## Caenorhabditis elegans CELE_F56A8.9 (CAB39 protein)

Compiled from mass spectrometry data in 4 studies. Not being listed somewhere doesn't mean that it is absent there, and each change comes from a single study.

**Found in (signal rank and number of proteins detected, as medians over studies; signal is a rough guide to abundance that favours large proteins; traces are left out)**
young adult  no. 2600 of 5200 (2 studies, 2600 to 2700)
whole organism  no. 3100 of 5300 (1 study)
whole animal  no. 4200 of 6000 (1 study)